# Phospholipid changes in human MCF-7 breast cancer cells after 14 days of giredestrant

MCF-7 cells, a human estrogen receptor-positive breast cancer line, were treated for 14 days with 0.6 nM giredestrant, a selective estrogen receptor degrader, or with DMSO as the vehicle control. Phosphatidylcholine, phosphatidylethanolamine and lyso-phospholipid species were measured by targeted direct-infusion mass spectrometry. The question behind the study is whether estrogen receptor blockade leaves membranes richer in the polyunsaturated lipids that make cells prone to ferroptosis.

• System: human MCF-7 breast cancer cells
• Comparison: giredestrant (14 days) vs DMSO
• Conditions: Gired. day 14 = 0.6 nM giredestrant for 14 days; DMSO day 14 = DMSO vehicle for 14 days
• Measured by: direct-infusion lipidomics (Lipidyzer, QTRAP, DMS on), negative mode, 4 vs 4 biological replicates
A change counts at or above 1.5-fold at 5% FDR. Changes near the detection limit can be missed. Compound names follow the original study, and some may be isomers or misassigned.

Of 405 compounds tested, 57 were higher and 29 lower in “Gired. day 14” than in “DMSO day 14”.

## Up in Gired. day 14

| molecule | factor | same direction in |
| --- | --- | --- |
| PC 18:0_20:4 | 4.8× | 4/4 |
| PC 16:0_20:5 | 4.2× | 4/4 |
| PC 16:0_20:4 | 3.9× | 4/4 |
| PC 18:0_20:5 | 3.6× | 4/4 |
| PE 16:0_22:6 | 3.6× | 4/4 |
| PE P-18:1_20:4 | 3.5× | 4/4 |
| PC 18:0_20:3 | 3.4× | 4/4 |
| PC 16:0_20:3 | 3.1× | 4/4 |
| PE P-16:0_20:4 | 3× | 4/4 |
| PE P-16:0_22:6 | 2.8× | 4/4 |
| PE 16:0_22:5 | 2.8× | 4/4 |
| PE P-18:0_20:4 | 2.5× | 4/4 |
| PE 18:0_20:4 | 2.4× | 4/4 |
| PE P-16:0_20:5 | 2.4× | 4/4 |
| PE P-18:1_22:6 | 2.3× | 4/4 |
| PE 18:0_20:5 | 2.3× | 4/4 |
| PC 14:0_20:4 | 2.2× | 4/4 |
| PE P-16:0_22:5 | 2.2× | 4/4 |
| PC 20:0_20:4 | 2.1× | 4/4 |
| PC 18:0_18:2 | 2.1× | 4/4 |
| PE 18:0_20:3 | 2.1× | 4/4 |
| PC 16:0_22:6 | 2× | 4/4 |
| PE P-18:1_20:5 | 2× | 4/4 |
| PC 16:0_22:5 | 2× | 4/4 |
| PC 16:0_18:2 | 2× | 4/4 |
| PE O-16:0_20:4 | 2× | 4/4 |
| PE 18:0_22:6 | 1.9× | 4/4 |
| PE P-18:0_22:6 | 1.9× | 4/4 |
| PC 18:1_20:5 | 1.8× | 4/4 |
| PE 16:0_20:4 | 1.8× | 4/4 |
| PC 17:0_20:4 | 1.8× | 4/4 |
| PE O-18:0_20:4 | 1.8× | 4/4 |
| PE P-18:2_20:4 | 1.8× | 4/4 |
| PE 16:0_20:5 | 1.7× | 4/4 |
| PE 18:0_22:5 | 1.7× | 4/4 |
| PE 17:0_20:4 | 1.7× | 4/4 |
| PC 18:0_22:6 | 1.7× | 4/4 |
| PC 12:0_18:0 | 1.7× | 4/4 |
| LPC 18:0 | 1.7× | 4/4 |
| PC 16:0_18:3 | 1.7× | 4/4 |
| PE 18:0_18:2 | 1.6× | 4/4 |
| LPE 20:4 | 1.6× | 4/4 |
| PC 14:0_20:3 | 1.6× | 4/4 |
| PC 17:0_18:2 | 1.6× | 4/4 |
| PE P-18:0_20:5 | 1.6× | 4/4 |
| PC 14:0_18:2 | 1.6× | 4/4 |
| PE 16:0_20:3 | 1.6× | 4/4 |
| PE P-18:1_22:5 | 1.6× | 4/4 |
| LPC 20:4 | 1.6× | 4/4 |
| PC 18:0_22:5 | 1.6× | 4/4 |
| PC 18:1_20:4 | 1.6× | 4/4 |
| PE 18:1_20:4 | 1.6× | 4/4 |
| PE P-18:0_22:5 | 1.6× | 4/4 |
| PE 18:1_22:6 | 1.5× | 4/4 |
| PE 17:0_22:6 | 1.5× | 4/4 |
| PE O-18:0_22:5 | 1.5× | 4/4 |
| PC 15:0_20:4 | 1.5× | 4/4 |

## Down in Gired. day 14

| molecule | factor | same direction in |
| --- | --- | --- |
| PE 18:1_20:1 | 3.1× | 4/4 |
| PC 18:1_18:1 | 2.7× | 4/4 |
| PC 18:1_20:1 | 2.7× | 4/4 |
| PE 18:1_18:1 | 2.6× | 4/4 |
| PC 16:0_20:1 | 2.3× | 4/4 |
| PE 18:1_22:1 | 2.1× | 4/4 |
| PE 16:0_20:1 | 2.1× | 4/4 |
| PE 18:1_16:1 | 2.1× | 4/4 |
| PE 22:0_18:1 | 2× | 4/4 |
| PE 18:0_20:1 | 2× | 4/4 |
| PE P-18:0_18:1 | 1.9× | 4/4 |
| PC 18:1_22:4 | 1.9× | 4/4 |
| PE P-18:0_16:1 | 1.9× | 4/4 |
| PC 16:1_18:1 | 1.9× | 4/4 |
| PE 18:1_20:2 | 1.8× | 4/4 |
| PE 18:1_22:4 | 1.8× | 4/4 |
| PE P-16:0_18:1 | 1.8× | 4/4 |
| PC 18:1_20:2 | 1.8× | 4/4 |
| PE P-16:0_18:2 | 1.8× | 4/4 |
| LPE 18:1 | 1.7× | 4/4 |
| PE 18:1_14:1 | 1.7× | 4/4 |
| PE 18:1_22:2 | 1.7× | 4/4 |
| PE P-18:1_18:1 | 1.7× | 4/4 |
| PE 17:0_18:1 | 1.7× | 4/4 |
| PC 14:0_20:1 | 1.7× | 4/4 |
| PC 18:1_20:0 | 1.6× | 4/4 |
| PE 18:1_18:3 | 1.5× | 4/4 |
| PE P-16:0_16:1 | 1.5× | 4/4 |
| PC 18:0_20:1 | 1.5× | 4/4 |

Arachidonate- and eicosapentaenoate-containing PC species, led by PC 18:0_20:4 and PC 16:0_20:5, show the largest increases, together with DHA-containing PE 16:0_22:6. The decreases are dominated by species carrying oleate (18:1) or gondoate (20:1).